Uncharacterized protein (TMEM120A) in Cavia porcellus

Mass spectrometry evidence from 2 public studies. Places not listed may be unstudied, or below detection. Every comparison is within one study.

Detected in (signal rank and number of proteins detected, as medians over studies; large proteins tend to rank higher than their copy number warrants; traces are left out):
- choroid  no. 3200 of 6700 (1 study)
- sclera  no. 3100 of 6100 (1 study)
- retina  no. 4100 of 6600 (1 study)

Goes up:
- aortic constriction plus isoproterenol heart failure vs sham control, in left ventricle free wall of guinea pig hearts: 1.6x (n=4)